Title: Small molecules identified in human feces by LC-MS/MS spectral library matching

Human fecal samples were extracted and analysed by liquid chromatography–tandem mass spectrometry as a practice dataset for characterizing stool chemistry. Compounds were named by matching their fragmentation spectra against public reference libraries. Feces carry a mixture of host-derived, diet-derived and gut-microbial metabolites, so the detected molecules reflect all three sources.

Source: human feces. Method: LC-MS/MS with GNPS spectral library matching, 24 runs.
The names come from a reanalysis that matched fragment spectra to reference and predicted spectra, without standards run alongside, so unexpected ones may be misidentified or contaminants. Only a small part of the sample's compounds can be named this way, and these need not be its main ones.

Loliolide: found in 24 of 24 runs; N-Acetylhistamine: found in 23 of 24 runs; Diferuloylputrescine: found in 22 of 24 runs; Arginine: found in 20 of 24 runs; N6-Succinyladenosine: found in 18 of 24 runs; Pantothenic acid: found in 18 of 24 runs; 3a-7,12-Diketo-cholanic acid: found in 17 of 24 runs; Methionine: found in 17 of 24 runs; Riboflavin: found in 17 of 24 runs; N1-Acetylspermidine: found in 16 of 24 runs; Enterolactone: found in 13 of 24 runs; Glycyl-phenylalanine: found in 12 of 24 runs; Lithocholic acid: found in 12 of 24 runs; Sinapic acid: found in 12 of 24 runs; Glycerophosphocholine: found in 9 of 24 runs; pyroGlu-Pro: found in 9 of 24 runs; Urocanic acid: found in 9 of 24 runs; 12-Ketolithocholic acid: found in 8 of 24 runs.
Feruloylputrescine: found in 6 of 24 runs; Indolelactic acid: found in 6 of 24 runs; Equol: found in 4 of 24 runs; N,N'-Diacetylputrescine: found in 4 of 24 runs; Proline: found in 4 of 24 runs; Glutamic acid: found in 3 of 24 runs; Phenylacetylglycine: found in 3 of 24 runs; Trihydroxycholestanoic acid: found in 2 of 24 runs.

Secondary bile acids such as lithocholic acid and 12-ketolithocholic acid, formed when gut bacteria modify the primary bile acids secreted by the liver, are among the matches. Several identifications are plant compounds that probably come from the diet, including loliolide, sinapic acid and phenolamides such as diferuloylputrescine, alongside enterolactone and equol, which gut bacteria make from dietary lignans and soy isoflavones.